Title: mgpS (ATP-dependent DNA helicase protein), Rhizobium favelukesii

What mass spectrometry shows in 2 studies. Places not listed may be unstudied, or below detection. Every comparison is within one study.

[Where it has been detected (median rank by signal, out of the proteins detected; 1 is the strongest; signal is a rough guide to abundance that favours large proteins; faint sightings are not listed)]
* cultured cells | no. 350 of 3300 (1 study)

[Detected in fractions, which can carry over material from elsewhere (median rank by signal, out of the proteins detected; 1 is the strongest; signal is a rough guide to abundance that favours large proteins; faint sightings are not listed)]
* cultured cells, membranes | no. 140 of 2800 (1 study)
* cultured cells, cytosol | no. 440 of 1800 (1 study)